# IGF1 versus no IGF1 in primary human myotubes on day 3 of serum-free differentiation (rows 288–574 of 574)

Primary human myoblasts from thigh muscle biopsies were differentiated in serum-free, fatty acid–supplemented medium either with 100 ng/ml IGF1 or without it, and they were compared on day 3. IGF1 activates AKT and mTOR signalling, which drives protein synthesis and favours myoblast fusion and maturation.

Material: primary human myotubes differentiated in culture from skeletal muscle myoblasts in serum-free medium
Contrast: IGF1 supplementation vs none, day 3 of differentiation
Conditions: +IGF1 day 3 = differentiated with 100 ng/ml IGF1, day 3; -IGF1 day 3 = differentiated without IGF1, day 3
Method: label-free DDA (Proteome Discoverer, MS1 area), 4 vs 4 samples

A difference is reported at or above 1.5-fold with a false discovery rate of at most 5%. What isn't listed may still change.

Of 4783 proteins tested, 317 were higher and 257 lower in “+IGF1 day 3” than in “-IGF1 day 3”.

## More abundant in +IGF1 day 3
WDR36 (WD repeat-containing protein 36) [2x, 4/4 agree, q=0.003]
NACA (Nascent polypeptide-associated complex subunit alpha, muscle-specific form) [2x, 4/4 agree, q=0.003]
VASP (Vasodilator-stimulated phosphoprotein) [2x, 4/4 agree, q=0.004]
CACNB1 (Voltage-dependent L-type calcium channel subunit beta-1) [2x, 4/4 agree, q=0.01]
EHBP1L1 (EH domain-binding protein 1-like protein 1) [2x, 4/4 agree, q=0.005]
GRSF1 (G-rich sequence factor 1) [2x, 4/4 agree, q=0.006]
DHCR7 (7-dehydrocholesterol reductase) [2x, 4/4 agree, q=0.004]
CLDN5 (Claudin-5) [2x, 2/2 agree, q=0.02]
GOLGA5 (Golgin subfamily A member 5) [2x, 4/4 agree, q=0.01]
MRPS21 (Small ribosomal subunit protein bS21m) [2x, 4/4 agree, q=0.03]
PTPN12 (Tyrosine-protein phosphatase non-receptor type 12) [2x, 4/4 agree, q=0.002]
PATL1 (Protein PAT1 homolog 1) [2x, 4/4 agree, q=0.04]
PREPL (Prolyl endopeptidase-like) [2x, 4/4 agree, q=0.003]
TNNT1 (Troponin T, slow skeletal muscle) [1.9x, 4/4 agree, q=0.006]
AIMP2 (Aminoacyl tRNA synthase complex-interacting multifunctional protein 2) [1.9x, 4/4 agree, q=0.004]
MAP3K4 (Mitogen-activated protein kinase kinase kinase 4) [1.9x, 4/4 agree, q=0.005]
TRIM16 (Tripartite motif-containing protein 16) [1.9x, 4/4 agree, q=0.004]
RRAD (GTP-binding protein RAD) [1.9x, 4/4 agree, q=0.006]
AEBP1 (Adipocyte enhancer-binding protein 1) [1.9x, 4/4 agree, q=0.004]
SETD3 (Actin-histidine N-methyltransferase) [1.9x, 4/4 agree, q=0.004]
SYNPO2L (Synaptopodin 2-like protein) [1.9x, 4/4 agree, q=0.005]
UNC45B (Protein unc-45 homolog B) [1.9x, 4/4 agree, q=0.002]
PJA2 (E3 ubiquitin-protein ligase Praja-2) [1.9x, 4/4 agree, q=0.01]
SLC20A2 (Sodium-dependent phosphate transporter 2) [1.9x, 4/4 agree, q=0.01]
RASSF4 (Ras association domain-containing protein 4) [1.9x, 4/4 agree, q=0.009]
AKAP8 (A-kinase anchor protein 8) [1.9x, 4/4 agree, q=0.03]
PPME1 (Protein phosphatase methylesterase 1) [1.9x, 4/4 agree, q=0.002]
PRORP (Mitochondrial ribonuclease P catalytic subunit) [1.9x, 4/4 agree, q=0.02]
SUCLG1 (Succinate--CoA ligase [ADP/GDP-forming] subunit alpha, mitochondrial) [1.9x, 4/4 agree, q=0.002]
CHP1 (Calcineurin B homologous protein 1) [1.9x, 4/4 agree, q=0.004]
RIOK2 (Serine/threonine-protein kinase RIO2) [1.9x, 4/4 agree, q=0.02]
MTSS2 (Protein MTSS 2) [1.9x, 4/4 agree, q=0.02]
STK25 (Serine/threonine-protein kinase 25) [1.9x, 4/4 agree, q=0.03]
PI4K2A (Phosphatidylinositol 4-kinase type 2-alpha) [1.9x, 4/4 agree, q=0.003]
TMEM9B (Transmembrane protein 9B) [1.9x, 4/4 agree, q=0.02]
CLCN5 (H(+)/Cl(-) exchange transporter 5) [1.9x, 4/4 agree, q=0.006]
RUVBL1 (RuvB-like 1) [1.9x, 4/4 agree, q=0.002]
RPL35 (Large ribosomal subunit protein uL29) [1.8x, 4/4 agree, q=0.004]
MICAL3 ([F-actin]-monooxygenase MICAL3) [1.8x, 4/4 agree, q=0.04]
LTV1 (Protein LTV1 homolog) [1.8x, 4/4 agree, q=0.006]
ALPK3 (Alpha-protein kinase 3) [1.8x, 4/4 agree, q=0.04]
OS9 (Protein OS-9) [1.8x, 4/4 agree, q=0.003]
C1GALT1 (Glycoprotein-N-acetylgalactosamine 3-beta-galactosyltransferase 1) [1.8x, 4/4 agree, q=0.03]
FDPS (Farnesyl pyrophosphate synthase) [1.8x, 4/4 agree, q=0.003]
MYH2 (Myosin-2) [1.8x, 4/4 agree, q=0.009]
HYOU1 (Hypoxia up-regulated protein 1) [1.8x, 4/4 agree, q=0.004]
TRIM55 (Tripartite motif-containing protein 55) [1.8x, 4/4 agree, q=0.02]
KLHL41 (Kelch-like protein 41) [1.8x, 4/4 agree, q=0.004]
ANKS1A (Ankyrin repeat and SAM domain-containing protein 1A) [1.8x, 4/4 agree, q=0.02]
SEC23B (Protein transport protein Sec23B) [1.8x, 4/4 agree, q=0.01]
TRIT1 (tRNA dimethylallyltransferase) [1.8x, 4/4 agree, q=0.004]
PYCR1 (Pyrroline-5-carboxylate reductase 1, mitochondrial) [1.8x, 4/4 agree, q=0.004]
XIRP1 (Xin actin-binding repeat-containing protein 1) [1.8x, 4/4 agree, q=0.01]
NES (Nestin) [1.8x, 4/4 agree, q=0.004]
CYP51A1 (Lanosterol 14-alpha demethylase) [1.8x, 4/4 agree, q=0.002]
STYXL2 (Serine/threonine/tyrosine-interacting-like protein 2) [1.8x, 4/4 agree, q=0.04]
GRPEL1 (GrpE protein homolog 1, mitochondrial) [1.8x, 4/4 agree, q=0.01]
RPL32 (Large ribosomal subunit protein eL32) [1.8x, 4/4 agree, q=0.003]
GOLGA4 (Golgin subfamily A member 4) [1.8x, 4/4 agree, q=0.01]
GSK3B (Glycogen synthase kinase-3 beta) [1.8x, 4/4 agree, q=0.03]
ATP6V0D1 (V-type proton ATPase subunit d 1) [1.8x, 4/4 agree, q=0.003]
CLPTM1 (Putative lipid scramblase CLPTM1) [1.8x, 4/4 agree, q=0.004]
SQLE (Squalene monooxygenase) [1.7x, 4/4 agree, q=0.03]
MYOM3 (Myomesin-3) [1.7x, 4/4 agree, q=0.03]
ELAVL2 (ELAV-like protein 2) [1.7x, 4/4 agree, q=0.006]
TSEN15 (tRNA-splicing endonuclease subunit Sen15) [1.7x, 4/4 agree, q=0.02]
TSR1 (Pre-rRNA-processing protein TSR1 homolog) [1.7x, 4/4 agree, q=0.01]
EIF2A (Eukaryotic translation initiation factor 2A) [1.7x, 4/4 agree, q=0.003]
SYTL2 (Synaptotagmin-like protein 2) [1.7x, 4/4 agree, q=0.05]
CKB (Creatine kinase B-type) [1.7x, 4/4 agree, q=0.005]
ACLY (ATP-citrate synthase) [1.7x, 4/4 agree, q=0.002]
SYNGR2 (Synaptogyrin-2) [1.7x, 4/4 agree, q=0.009]
ELP2 (Elongator complex protein 2) [1.7x, 4/4 agree, q=0.03]
RPL37A (Large ribosomal subunit protein eL43) [1.7x, 4/4 agree, q=0.004]
RPL29 (Large ribosomal subunit protein eL29) [1.7x, 4/4 agree, q=0.002]
STUB1 (E3 ubiquitin-protein ligase CHIP) [1.7x, 4/4 agree, q=0.03]
DHRS4 (Dehydrogenase/reductase SDR family member 4) [1.7x, 4/4 agree, q=0.003]
CD276 (CD276 antigen) [1.7x, 4/4 agree, q=0.003]
TRAPPC8 (Trafficking protein particle complex subunit 8) [1.7x, 4/4 agree, q=0.005]
ATP2A1 (Sarcoplasmic/endoplasmic reticulum calcium ATPase 1) [1.7x, 4/4 agree, q=0.009]
CD47 (Leukocyte surface antigen CD47) [1.7x, 4/4 agree, q=0.005]
HLA-H (Putative HLA class I histocompatibility antigen, alpha chain H) [1.7x, 3/3 agree, q=0.02]
ANKRD1 (Ankyrin repeat domain-containing protein 1) [1.7x, 4/4 agree, q=0.01]
MORF4L2 (Mortality factor 4-like protein 2) [1.7x, 4/4 agree, q=0.006]
ARPIN (Arpin) [1.7x, 4/4 agree, q=0.02]
RAB18 (Ras-related protein Rab-18) [1.7x, 4/4 agree, q=0.01]
CLCN7 (H(+)/Cl(-) exchange transporter 7) [1.7x, 4/4 agree, q=0.04]
CSRP3 (Cysteine and glycine-rich protein 3) [1.7x, 4/4 agree, q=0.02]
LDLR (Low-density lipoprotein receptor) [1.7x, 4/4 agree, q=0.008]
VAMP8 (Vesicle-associated membrane protein 8) [1.7x, 4/4 agree, q=0.004]
TRAPPC2L (Trafficking protein particle complex subunit 2-like protein) [1.7x, 4/4 agree, q=0.003]
DGLUCY (D-glutamate cyclase, mitochondrial) [1.7x, 4/4 agree, q=0.007]
HSPA5 (Endoplasmic reticulum chaperone BiP) [1.7x, 4/4 agree, q=0.003]
SRPRB (Signal recognition particle receptor subunit beta) [1.7x, 4/4 agree, q=0.003]
DYRK1A (Dual specificity tyrosine-phosphorylation-regulated kinase 1A) [1.6x, 4/4 agree, q=0.006]
GSPT2 (Eukaryotic peptide chain release factor GTP-binding subunit ERF3B) [1.6x, 4/4 agree, q=0.006]
CSDE1 (Cold shock domain-containing protein E1) [1.6x, 4/4 agree, q=0.003]
KLHL40 (Kelch-like protein 40) [1.6x, 4/4 agree, q=0.007]
PKP1 (Plakophilin-1) [1.6x, 4/4 agree, q=0.008]
PLXNB2 (Plexin-B2) [1.6x, 4/4 agree, q=0.008]
GOSR2 (Golgi SNAP receptor complex member 2) [1.6x, 4/4 agree, q=0.02]
GOLT1B (Vesicle transport protein GOT1B) [1.6x, 4/4 agree, q=0.02]
NDUFV2 (NADH dehydrogenase [ubiquinone] flavoprotein 2, mitochondrial) [1.6x, 4/4 agree, q=0.006]
PBDC1 (Protein PBDC1) [1.6x, 4/4 agree, q=0.01]
SERPINB9 (Serpin B9) [1.6x, 4/4 agree, q=0.02]
TMEM165 (Putative divalent cation/proton antiporter TMEM165) [1.6x, 4/4 agree, q=0.006]
RABGGTB (Geranylgeranyl transferase type-2 subunit beta) [1.6x, 4/4 agree, q=0.05]
DYNC1I1 (Cytoplasmic dynein 1 intermediate chain 1) [1.6x, 4/4 agree, q=0.01]
BGN (Biglycan) [1.6x, 4/4 agree, q=0.04]
MICAL1 ([F-actin]-monooxygenase MICAL1) [1.6x, 4/4 agree, q=0.004]
RABL3 (Rab-like protein 3) [1.6x, 4/4 agree, q=0.005]
PTRHD1 (Putative peptidyl-tRNA hydrolase PTRHD1) [1.6x, 4/4 agree, q=0.005]
SPRY2 (Protein sprouty homolog 2) [1.6x, 4/4 agree, q=0.02]
FMNL1 (Formin-like protein 1) [1.6x, 4/4 agree, q=0.009]
ARHGEF6 (Rho guanine nucleotide exchange factor 6) [1.6x, 4/4 agree, q=0.01]
JPH3 (Junctophilin-3) [1.6x, 4/4 agree, q=0.005]
TPM1 (Tropomyosin alpha-1 chain) [1.6x, 4/4 agree, q=0.003]
MIEN1 (Migration and invasion enhancer 1) [1.6x, 4/4 agree, q=0.03]
DNAJB11 (DnaJ homolog subfamily B member 11) [1.6x, 4/4 agree, q=0.006]
TSC2 (Tuberin) [1.6x, 4/4 agree, q=0.02]
GATD1 (Glutamine amidotransferase-like class 1 domain-containing protein 1) [1.6x, 4/4 agree, q=0.003]
BPNT2 (Golgi-resident adenosine 3',5'-bisphosphate 3'-phosphatase) [1.6x, 4/4 agree, q=0.01]
RPL19 (Large ribosomal subunit protein eL19) [1.6x, 4/4 agree, q=0.002]
MMAB (Corrinoid adenosyltransferase MMAB) [1.6x, 4/4 agree, q=0.04]
YTHDF3 (YTH domain-containing family protein 3) [1.6x, 4/4 agree, q=0.009]
ALAD (Delta-aminolevulinic acid dehydratase) [1.6x, 4/4 agree, q=0.007]
BAG5 (BAG family molecular chaperone regulator 5) [1.6x, 4/4 agree, q=0.04]
RDH11 (Retinol dehydrogenase 11) [1.6x, 4/4 agree, q=0.005]
ATP2A2 (Sarcoplasmic/endoplasmic reticulum calcium ATPase 2) [1.6x, 4/4 agree, q=0.002]
ATP6AP1 (V-type proton ATPase subunit S1) [1.6x, 4/4 agree, q=0.03]
SIRT2 (NAD-dependent protein deacetylase sirtuin-2) [1.6x, 4/4 agree, q=0.006]
WDR12 (Ribosome biogenesis protein WDR12) [1.6x, 4/4 agree, q=0.005]
RPL28 (Large ribosomal subunit protein eL28) [1.6x, 4/4 agree, q=0.003]
METAP2 (Methionine aminopeptidase 2) [1.6x, 4/4 agree, q=0.002]
JAM2 (Junctional adhesion molecule B) [1.6x, 4/4 agree, q=0.004]
OCRL (Inositol polyphosphate 5-phosphatase OCRL) [1.6x, 4/4 agree, q=0.02]
MRPL14 (Large ribosomal subunit protein uL14m) [1.6x, 4/4 agree, q=0.01]
EMC10 (ER membrane protein complex subunit 10) [1.5x, 4/4 agree, q=0.004]
ARHGAP12 (Rho GTPase-activating protein 12) [1.5x, 4/4 agree, q=0.02]
TTC4 (Tetratricopeptide repeat protein 4) [1.5x, 4/4 agree, q=0.02]
NAXD (ATP-dependent (S)-NAD(P)H-hydrate dehydratase) [1.5x, 4/4 agree, q=0.002]
MTOR (Serine/threonine-protein kinase mTOR) [1.5x, 4/4 agree, q=0.03]
ERAP2 (Endoplasmic reticulum aminopeptidase 2) [1.5x, 4/4 agree, q=0.004]
JPH2 (Junctophilin-2) [1.5x, 4/4 agree, q=0.005]
UBE2G1 (Ubiquitin-conjugating enzyme E2 G1) [1.5x, 4/4 agree, q=0.02]
SNF8 (Vacuolar-sorting protein SNF8) [1.5x, 4/4 agree, q=0.02]
ARMC8 (Armadillo repeat-containing protein 8) [1.5x, 4/4 agree, q=0.03]
KLC2 (Kinesin light chain 2) [1.5x, 4/4 agree, q=0.008]
EOGT (EGF domain-specific O-linked N-acetylglucosamine transferase) [1.5x, 4/4 agree, q=0.04]
HSPH1 (Heat shock protein 105 kDa) [1.5x, 4/4 agree, q=0.005]
TARS2 (Threonine--tRNA ligase, mitochondrial) [1.5x, 4/4 agree, q=0.01]
HSP90AB1 (Heat shock protein HSP 90-beta) [1.5x, 4/4 agree, q=0.003]
ASNS (Asparagine synthetase [glutamine-hydrolyzing]) [1.5x, 4/4 agree, q=0.02]
MYPN (Myopalladin) [1.5x, 4/4 agree, q=0.02]
LSM14B (Protein LSM14 homolog B) [1.5x, 4/4 agree, q=0.01]
RPL36A (Large ribosomal subunit protein eL42) [1.5x, 4/4 agree, q=0.009]
SYNPO2 (Synaptopodin-2) [1.5x, 4/4 agree, q=0.008]
SPARC (SPARC) [1.5x, 4/4 agree, q=0.03]
SPART (Spartin) [1.5x, 4/4 agree, q=0.01]
SLC12A7 (Solute carrier family 12 member 7) [1.5x, 4/4 agree, q=0.02]
ARFGEF1 (Brefeldin A-inhibited guanine nucleotide-exchange protein 1) [1.5x, 4/4 agree, q=0.01]
PFDN6 (Prefoldin subunit 6) [1.5x, 4/4 agree, q=0.02]
TTC9 (Tetratricopeptide repeat protein 9A) [1.5x, 4/4 agree, q=0.03]
FBLIM1 (Filamin-binding LIM protein 1) [1.5x, 4/4 agree, q=0.01]
CYRIB (CYFIP-related Rac1 interactor B) [1.5x, 4/4 agree, q=0.004]
CCDC141 (Coiled-coil domain-containing protein 141) [1.5x, 4/4 agree, q=0.01]
KLC1 (Kinesin light chain 1) [1.5x, 4/4 agree, q=0.003]
ARFIP2 (Arfaptin-2) [1.5x, 4/4 agree, q=0.05]
PRKCI (Protein kinase C iota type) [1.5x, 4/4 agree, q=0.03]
FXR1 (RNA-binding protein FXR1) [1.5x, 4/4 agree, q=0.005]
MAP1A (Microtubule-associated protein 1A) [1.5x, 4/4 agree, q=0.004]
NOL6 (Nucleolar protein 6) [1.5x, 4/4 agree, q=0.05]
RPL18 (Large ribosomal subunit protein eL18) [1.5x, 4/4 agree, q=0.003]

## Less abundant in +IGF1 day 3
ALDH1A3 (Retinaldehyde dehydrogenase 3) [1.7x, 4/4 agree, q=0.02]
PCYOX1L (Prenylcysteine oxidase 1-like) [1.7x, 4/4 agree, q=0.04]
PDP1 ([Pyruvate dehydrogenase [acetyl-transferring]]-phosphatase 1, mitochondrial) [1.7x, 4/4 agree, q=0.03]
RUNX1 (Runt-related transcription factor 1) [1.7x, 4/4 agree, q=0.004]
CTHRC1 (Collagen triple helix repeat-containing protein 1) [1.7x, 4/4 agree, q=0.01]
HMOX1 (Heme oxygenase 1) [1.7x, 4/4 agree, q=0.009]
ALDH2 (Aldehyde dehydrogenase, mitochondrial) [1.7x, 4/4 agree, q=0.02]
SRRM1 (Serine/arginine repetitive matrix protein 1) [1.7x, 4/4 agree, q=0.02]
ALDH3B1 (Aldehyde dehydrogenase family 3 member B1) [1.7x, 3/3 agree, q=0.03]
NLE1 (Notchless protein homolog 1) [1.7x, 4/4 agree, q=0.05]
PAWR (PRKC apoptosis WT1 regulator protein) [1.7x, 4/4 agree, q=0.004]
PXN (Paxillin) [1.7x, 4/4 agree, q=0.005]
NTM (Neurotrimin) [1.7x, 4/4 agree, q=0.003]
H3C15 (Histone H3.2) [1.7x, 4/4 agree, q=0.03]
FN1 (Fibronectin) [1.7x, 4/4 agree, q=0.003]
HTRA3 (Serine protease HTRA3) [1.7x, 4/4 agree, q=0.006]
H1-2 (Histone H1.2) [1.7x, 4/4 agree, q=0.007]
BRD4 (Bromodomain-containing protein 4) [1.7x, 4/4 agree, q=0.03]
TNS3 (Tensin-3) [1.7x, 4/4 agree, q=0.02]
ZC3H4 (Zinc finger CCCH domain-containing protein 4) [1.7x, 4/4 agree, q=0.05]
TK2 (Thymidine kinase 2, mitochondrial) [1.7x, 4/4 agree, q=0.02]
CXCL12 (Stromal cell-derived factor 1) [1.7x, 4/4 agree, q=0.03]
HMGB2 (High mobility group protein B2) [1.7x, 4/4 agree, q=0.003]
FAM234A (Protein FAM234A) [1.7x, 4/4 agree, q=0.05]
NAT1 (Arylamine N-acetyltransferase 1) [1.7x, 4/4 agree, q=0.04]
AIDA (Axin interactor, dorsalization-associated protein) [1.7x, 4/4 agree, q=0.007]
TPM4 (Tropomyosin alpha-4 chain) [1.7x, 4/4 agree, q=0.002]
FCGRT (IgG receptor FcRn large subunit p51) [1.7x, 4/4 agree, q=0.01]
RCN1 (Reticulocalbin-1) [1.7x, 4/4 agree, q=0.006]
RPRD1B (Regulation of nuclear pre-mRNA domain-containing protein 1B) [1.7x, 4/4 agree, q=0.02]
SFXN1 (Sideroflexin-1) [1.7x, 4/4 agree, q=0.002]
ALDH6A1 (Methylmalonate-semialdehyde/malonate-semialdehyde dehydrogenase [acylating], mitochondrial) [1.7x, 4/4 agree, q=0.01]
DPYSL3 (Dihydropyrimidinase-related protein 3) [1.7x, 4/4 agree, q=0.006]
MELTF (Melanotransferrin) [1.7x, 4/4 agree, q=0.02]
GPX4 (Phospholipid hydroperoxide glutathione peroxidase GPX4) [1.6x, 4/4 agree, q=0.003]
ACADSB (Short/branched chain specific acyl-CoA dehydrogenase, mitochondrial) [1.6x, 4/4 agree, q=0.009]
RRP1 (Ribosomal RNA processing protein 1 homolog A) [1.6x, 4/4 agree, q=0.03]
CAVIN2 (Caveolae-associated protein 2) [1.6x, 4/4 agree, q=0.002]
GOPC (Golgi-associated PDZ and coiled-coil motif-containing protein) [1.6x, 4/4 agree, q=0.006]
H1-4 (Histone H1.4) [1.6x, 4/4 agree, q=0.01]
EPB41L1 (Band 4.1-like protein 1) [1.6x, 4/4 agree, q=0.02]
H3-3A (Histone H3.3) [1.6x, 4/4 agree, q=0.01]
SASH1 (SAM and SH3 domain-containing protein 1) [1.6x, 4/4 agree, q=0.03]
NAE1 (NEDD8-activating enzyme E1 regulatory subunit) [1.6x, 4/4 agree, q=0.008]
MECP2 (Methyl-CpG-binding protein 2) [1.6x, 4/4 agree, q=0.02]
SELENOH (Selenoprotein H) [1.6x, 4/4 agree, q=0.01]
PHYHD1 (Phytanoyl-CoA dioxygenase domain-containing protein 1) [1.6x, 4/4 agree, q=0.008]
UBXN7 (UBX domain-containing protein 7) [1.6x, 4/4 agree, q=0.009]
GLUL (Glutamine synthetase) [1.6x, 4/4 agree, q=0.003]
AK5 (Adenylate kinase isoenzyme 5) [1.6x, 4/4 agree, q=0.004]
FAS (Tumor necrosis factor receptor superfamily member 6) [1.6x, 4/4 agree, q=0.02]
ARMC10 (Armadillo repeat-containing protein 10) [1.6x, 4/4 agree, q=0.008]
TMX4 (Thioredoxin-related transmembrane protein 4) [1.6x, 4/4 agree, q=0.004]
HDHD5 (Haloacid dehalogenase-like hydrolase domain-containing 5) [1.6x, 4/4 agree, q=0.02]
CAVIN1 (Caveolae-associated protein 1) [1.6x, 4/4 agree, q=0.002]
TNC (Tenascin) [1.6x, 4/4 agree, q=0.02]
LEMD2 (LEM domain-containing protein 2) [1.6x, 4/4 agree, q=0.01]
PALMD (Palmdelphin) [1.6x, 4/4 agree, q=0.005]
GGH (Gamma-glutamyl hydrolase) [1.6x, 4/4 agree, q=0.004]
EMD (Emerin) [1.6x, 4/4 agree, q=0.01]
ARHGAP6 (Rho GTPase-activating protein 6) [1.6x, 4/4 agree, q=0.02]
MME (Neprilysin) [1.6x, 4/4 agree, q=0.009]
COTL1 (Coactosin-like protein) [1.6x, 4/4 agree, q=0.004]
PRCP (Lysosomal Pro-X carboxypeptidase) [1.6x, 4/4 agree, q=0.002]
FAM162A (Protein FAM162A) [1.6x, 4/4 agree, q=0.002]
CAMK2D (Calcium/calmodulin-dependent protein kinase type II subunit delta) [1.6x, 4/4 agree, q=0.01]
BASP1 (Brain acid soluble protein 1) [1.6x, 4/4 agree, q=0.003]
SNX18 (Sorting nexin-18) [1.6x, 4/4 agree, q=0.03]
RFTN1 (Raftlin) [1.6x, 4/4 agree, q=0.003]
APOOL (MICOS complex subunit MIC27) [1.6x, 4/4 agree, q=0.002]
RNF114 (E3 ubiquitin-protein ligase RNF114) [1.6x, 4/4 agree, q=0.04]
NFIX (Nuclear factor 1 X-type) [1.6x, 4/4 agree, q=0.004]
ATP2B4 (Plasma membrane calcium-transporting ATPase 4) [1.6x, 4/4 agree, q=0.006]
LACC1 (Purine nucleoside phosphorylase LACC1) [1.6x, 4/4 agree, q=0.04]
CYBRD1 (Plasma membrane ascorbate-dependent reductase CYBRD1) [1.6x, 4/4 agree, q=0.004]
CYRIA (CYFIP-related Rac1 interactor A) [1.6x, 4/4 agree, q=0.02]
CGGBP1 (CGG triplet repeat-binding protein 1) [1.6x, 4/4 agree, q=0.03]
TPP1 (Tripeptidyl-peptidase 1) [1.6x, 4/4 agree, q=0.003]
CALHM5 (Calcium homeostasis modulator protein 5) [1.6x, 4/4 agree, q=0.03]
RAC2 (Ras-related C3 botulinum toxin substrate 2) [1.5x, 4/4 agree, q=0.02]
VPS28 (Vacuolar protein sorting-associated protein 28 homolog) [1.5x, 4/4 agree, q=0.007]
RRAS (Ras-related protein R-Ras) [1.5x, 4/4 agree, q=0.02]
COX20 (Cytochrome c oxidase assembly protein COX20, mitochondrial) [1.5x, 4/4 agree, q=0.04]
HEXA (Beta-hexosaminidase subunit alpha) [1.5x, 4/4 agree, q=0.003]
GPX1 (Glutathione peroxidase 1) [1.5x, 4/4 agree, q=0.005]
IGBP1 (Immunoglobulin-binding protein 1) [1.5x, 4/4 agree, q=0.01]
DCTPP1 (dCTP pyrophosphatase 1) [1.5x, 4/4 agree, q=0.008]
ITGB5 (Integrin beta-5) [1.5x, 4/4 agree, q=0.004]
FILIP1 (Filamin-A-interacting protein 1) [1.5x, 4/4 agree, q=0.006]
DPP7 (Dipeptidyl peptidase 2) [1.5x, 4/4 agree, q=0.02]
ANTXR1 (Anthrax toxin receptor 1) [1.5x, 4/4 agree, q=0.003]
GNAQ (Guanine nucleotide-binding protein G(q) subunit alpha) [1.5x, 4/4 agree, q=0.007]
EML3 (Echinoderm microtubule-associated protein-like 3) [1.5x, 4/4 agree, q=0.03]
NOTCH3 (Neurogenic locus notch homolog protein 3) [1.5x, 4/4 agree, q=0.03]
NEFM (Neurofilament medium polypeptide) [1.5x, 4/4 agree, q=0.03]
H2BC18 (Histone H2B type 2-F) [1.5x, 4/4 agree, q=0.002]
PCDHGC3 (Protocadherin gamma-C3) [1.5x, 4/4 agree, q=0.03]
NUP85 (Nuclear pore complex protein Nup85) [1.5x, 4/4 agree, q=0.004]
CNN2 (Calponin-2) [1.5x, 4/4 agree, q=0.002]
PDS5B (Sister chromatid cohesion protein PDS5 homolog B) [1.5x, 4/4 agree, q=0.01]
CTTN (Src substrate cortactin) [1.5x, 4/4 agree, q=0.02]
LPXN (Leupaxin) [1.5x, 4/4 agree, q=0.04]
VPS37B (Vacuolar protein sorting-associated protein 37B) [1.5x, 4/4 agree, q=0.004]
LPAR1 (Lysophosphatidic acid receptor 1) [1.5x, 4/4 agree, q=0.01]
IFI16 (Gamma-interferon-inducible protein 16) [1.5x, 4/4 agree, q=0.003]
PRXL2B (Prostamide/prostaglandin F synthase) [1.5x, 4/4 agree, q=0.05]
FAM98B (Protein FAM98B) [1.5x, 4/4 agree, q=0.009]
PFDN4 (Prefoldin subunit 4) [1.5x, 4/4 agree, q=0.02]
NAV2 (Neuron navigator 2) [1.5x, 4/4 agree, q=0.03]
RYR3 (Ryanodine receptor 3) [1.5x, 4/4 agree, q=0.04]
TMEM256 (Transmembrane protein 256) [1.5x, 4/4 agree, q=0.04]
LASP1 (LIM and SH3 domain protein 1) [1.5x, 4/4 agree, q=0.03]
C11orf68 (UPF0696 protein C11orf68) [1.5x, 4/4 agree, q=0.006]
CBR1 (Carbonyl reductase [NADPH] 1) [1.5x, 4/4 agree, q=0.003]